## Trp-Val

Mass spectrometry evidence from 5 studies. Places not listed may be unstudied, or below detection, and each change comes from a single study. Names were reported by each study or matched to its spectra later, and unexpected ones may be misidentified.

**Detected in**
* cultured cells (Eggerthella lenta)	1 study
* cultured cells (Fusobacterium nucleatum)	1 study
* jejunum lumen (Homo sapiens)	1 study
* intestinal lumen (Homo sapiens)	1 study
* stool (Homo sapiens)	1 study
* cecal contents (Mus musculus)	1 study
* cecal contents (Mus musculus with Eggerthella lenta)	1 study
* large intestine contents (Mus musculus)	1 study
* large intestine contents (Mus musculus with Eggerthella lenta)	1 study
* small intestine contents (Mus musculus)	1 study
* small intestine contents (Mus musculus with Eggerthella lenta)	1 study
* cultured cells (Veillonella parvula)	1 study
* feces (microbial community with Homo sapiens)	1 study

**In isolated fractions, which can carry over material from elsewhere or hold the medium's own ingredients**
* cultured cells, culture medium (Veillonella parvula)	1 study

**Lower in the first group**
* anaerobic liquid cultures of Eggerthella lenta (cells and medium) | 48 h vs 6 h of growth in BHI-R medium | 1.9x (n=3)
* anaerobic liquid cultures of Eggerthella lenta (cells and medium) | 48 h vs 6 h of growth in CHG-R medium | 2.4x (n=3)
* anaerobic liquid cultures of Eggerthella lenta (cells and medium) | 48 h vs 6 h of growth in Mega-R medium | 2.2x (n=3)